SPT16 – FACT complex subunit SPT16 in Oryza sativa

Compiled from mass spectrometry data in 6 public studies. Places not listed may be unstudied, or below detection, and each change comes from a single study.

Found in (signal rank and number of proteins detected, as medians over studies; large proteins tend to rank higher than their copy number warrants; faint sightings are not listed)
- cultured cells	#300 of 1900 (1 study)
- leaf (Oryza sativa with Magnaporthe oryzae)	#1300 of 2300 (1 study)
- leaf	#3000 of 6800 (4 studies, 1600 to 5400)
- shoot	#2800 of 4300 (1 study)
- shoot (Oryza sativa with Rhizoctonia solani)	#2900 of 4300 (1 study)